# Plasma lipids of rats fed a waxy amylopectin starch control diet, negative-ion LC-MS

Rats were fed a control diet based on waxy corn starch, which is almost entirely amylopectin and readily digested. Plasma from heart-puncture blood was profiled by reversed-phase LC-MS in negative ion mode, which detects free fatty acids directly and detects choline lipids as anionic adducts.

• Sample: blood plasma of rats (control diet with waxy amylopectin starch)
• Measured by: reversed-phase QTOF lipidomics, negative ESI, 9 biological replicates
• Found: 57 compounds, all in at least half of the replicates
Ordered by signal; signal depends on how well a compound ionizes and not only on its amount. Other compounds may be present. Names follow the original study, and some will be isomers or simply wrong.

| rank | molecule | found in |
| --- | --- | --- |
| 1 | FA 16:0 | 9/9 |
| 2 | FA 18:1 | 9/9 |
| 3 | FA 18:2 | 9/9 |
| 4 | LPC 18:0 | 9/9 |
| 5 | FA 20:4 | 9/9 |
| 6 | LPC 16:0 | 9/9 |
| 7 | PC 38:4 | 9/9 |
| 8 | PC 36:4 | 9/9 |
| 9 | SM 34:1;O2 | 9/9 |
| 10 | FA 16:1 | 9/9 |
| 11 | LPC 18:1 | 9/9 |
| 12 | PC 34:2 | 9/9 |
| 13 | PC 34:1 | 9/9 |
| 14 | PC 36:2 | 9/9 |
| 15 | PC 38:5 | 9/9 |
| 16 | SM 42:2;O2 | 9/9 |
| 17 | LPC 18:2 | 9/9 |
| 18 | SM 42:1;O2 | 9/9 |
| 19 | FA 14:0 | 9/9 |
| 20 | PC 36:1 | 9/9 |
| 21 | PC 40:6 | 9/9 |
| 22 | PC 38:6 | 9/9 |
| 23 | FA 20:0 | 9/9 |
| 24 | PC 36:3 | 9/9 |
| 25 | FA 17:0 | 9/9 |
| 26 | PC 40:5 | 9/9 |
| 27 | SM 40:1;O2 | 9/9 |
| 28 | FA 20:1 | 9/9 |
| 29 | FA 22:6 | 9/9 |
| 30 | PC 32:0 | 9/9 |
| 31 | SM 34:2;O2 | 9/9 |
| 32 | PC 34:0 | 9/9 |
| 33 | FA 18:3 | 9/9 |
| 34 | PC 40:4 | 9/9 |
| 35 | FA 20:3 | 9/9 |
| 36 | SM 42:3;O2 | 9/9 |
| 37 | FA 24:0 | 9/9 |
| 38 | PC P-36:3 or PC O-36:4 | 9/9 |
| 39 | PC 34:4 | 9/9 |
| 40 | PE 38:4 | 9/9 |
| 41 | PC 38:3 | 9/9 |
| 42 | PC P-38:4 or PC O-38:5 | 9/9 |
| 43 | PC 37:4 | 9/9 |
| 44 | FA 20:2 | 8/9 |
| 45 | FA 22:0 | 9/9 |
| 46 | SM 40:2;O2 | 9/9 |
| 47 | FA 24:1 | 9/9 |
| 48 | PC 36:5 | 9/9 |
| 49 | PC 34:3 | 9/9 |
| 50 | LPC 16:1 | 9/9 |
| 51 | FA 15:0 | 9/9 |
| 52 | SM 36:1;O2 | 9/9 |
| 53 | FA 22:1 | 9/9 |
| 54 | PE 38:6 | 8/9 |
| 55 | FA 14:1 | 6/9 |
| 56 | FA 12:0 | 5/9 |
| 57 | FA 17:1 | 5/9 |

Free fatty acids such as palmitic, oleic, linoleic and arachidonic acid give strong signals because they ionize readily as anions. Choline phospholipids, lysophospholipids and sphingomyelins make up most of the remaining list.